**Gamma-hemolysin component B (hlgB), Staphylococcus aureus [Q2FVK1]**

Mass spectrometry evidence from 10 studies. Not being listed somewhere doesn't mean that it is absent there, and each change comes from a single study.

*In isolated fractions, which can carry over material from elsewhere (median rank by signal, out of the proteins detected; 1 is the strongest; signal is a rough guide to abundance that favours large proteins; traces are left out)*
cultured cells, culture medium | no. 72 of 560 (4 studies, 23 to 100)

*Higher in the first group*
stationary phase vs exponential phase — Staphylococcus aureus NCTC8325 cultures in Mueller-Hinton broth — 42-fold (n=4)
crizotinib (0.5x MIC, 1 h) vs untreated — S. aureus Newman cultured in TSB — 8.8-fold (n=3)
500 µM 2,2-dipyridyl (6 h) vs untreated — Staphylococcus aureus USA300 LAC wild-type cells grown in TSB — quantified only in DIP treated (n=3)
6 h vs 3 h of growth — secreted proteins from Staphylococcus aureus USA300 LAC cultures grown in TSB — 4.3-fold (n=4)
TiO2 nanotube surface vs plain 3D-printed titanium surface — Staphylococcus aureus NCTC 8325 bacteria adhered to 3D-printed Ti-6Al-4V ELI surfaces for 8 h — 1.9-fold (n=3)

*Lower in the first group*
xdrA mutant vs wild type, mid-exponential phase (5 h) — secreted proteins (TCA-precipitated culture supernatant) of Staphylococcus aureus USA300 LAC grown in TSB for 5 h — 2.1-fold (n=3)
3.13 µM I16 vs DMSO, stationary phase — Staphylococcus aureus NCTC 8325 cultures in stationary growth phase — 3.2-fold (n=3)
SS1045B (0.5 uM, 18 h) vs DMSO vehicle — culture supernatant (secretome) of methicillin-resistant Staphylococcus aureus MRSA-1369 grown in chemically defined medium — 2-fold (n=3)

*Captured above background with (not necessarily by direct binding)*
MpPPyneOX probe pull-down vs DMSO control pull-down — streptavidin pull-downs of desthiobiotin-clicked proteins from Staphylococcus aureus NCTC 8325 cells — 2.2-fold (n=3)